Title: BT_1761 – DUF4960 domain-containing protein in Bacteroides thetaiotaomicron [Q8A6W5]

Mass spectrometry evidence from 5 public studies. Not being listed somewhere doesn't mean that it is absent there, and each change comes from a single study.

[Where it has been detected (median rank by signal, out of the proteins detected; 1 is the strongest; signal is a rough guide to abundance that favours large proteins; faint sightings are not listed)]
- cultured cells | rank 440 of 2000 (3 studies, 82 to 610)
- cultured cells (Bacteroides thetaiotaomicron with Agathobacter rectalis) | rank 890 of 2000 (1 study)

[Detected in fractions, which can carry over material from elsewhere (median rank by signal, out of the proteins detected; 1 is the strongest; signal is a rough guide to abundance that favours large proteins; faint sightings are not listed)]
- cultured cells, outer membrane vesicles | rank 7 of 760 (1 study)
- cultured cells, membranes | rank 69 of 3200 (1 study)

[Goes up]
- ppGpp0 in rokA deletion vs rokA deletion alone, in whole cells of Bacteroides thetaiotaomicron VPI-5482: 1.7-fold (n=5)
- rokA deletion in ppGpp0 background vs ppGpp0 alone, in whole cells of Bacteroides thetaiotaomicron VPI-5482: 3.2-fold (n=6)

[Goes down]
- co-culture with Agathobacter rectalis vs mono-culture, in Bacteroides thetaiotaomicron grown anaerobically in mGAM medium: 2.9-fold (n=4)
- BT1221 (G6PDH) deletion vs wild type, in whole cells of Bacteroides thetaiotaomicron VPI-5482: 2.5-fold (n=6)
- rokA (glucokinase) deletion vs wild type, in whole cells of Bacteroides thetaiotaomicron VPI-5482: 3.9-fold (n=5)